# 3-Dehydrocarnitine

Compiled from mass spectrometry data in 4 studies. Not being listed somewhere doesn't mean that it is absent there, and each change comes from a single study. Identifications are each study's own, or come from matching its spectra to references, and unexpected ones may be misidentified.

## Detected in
* saliva (Homo sapiens) | 1 study
* lung (Mus musculus) | 1 study
* liver (Mus musculus) | 1 study

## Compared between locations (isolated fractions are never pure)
* cerebellum vs cerebral cortex, both 16 weeks old [Mus musculus]: 3.1x higher (n=16)